== Neurospora crassa Protein bli-3 (bli-3) ==

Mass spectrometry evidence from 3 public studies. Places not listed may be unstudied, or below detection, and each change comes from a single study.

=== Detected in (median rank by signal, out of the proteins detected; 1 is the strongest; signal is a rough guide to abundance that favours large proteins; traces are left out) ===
* conidia  no. 210 of 3600 (1 study)
* cultured cells  no. 890 of 3200 (2 studies, 350 to 1400)
* mycelium  no. 1000 of 3600 (1 study)